# Streptomyces coelicolor SCO1113 Glycosyl hydrolase

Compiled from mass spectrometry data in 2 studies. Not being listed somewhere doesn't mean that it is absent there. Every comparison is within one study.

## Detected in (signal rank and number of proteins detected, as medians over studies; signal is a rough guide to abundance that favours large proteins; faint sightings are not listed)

• cultured cells  no. 540 of 1900 (2 studies, 400 to 680)

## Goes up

• strain 2H1A vs wild type, in Streptomyces coelicolor colonies grown on SFM agar: 3.3× (n=3)
• strain 8H1B vs wild type, in Streptomyces coelicolor colonies grown on SFM agar: 2.4× (n=3)
• strain 9H1B vs wild type, in Streptomyces coelicolor colonies grown on SFM agar: 2.4× (n=3)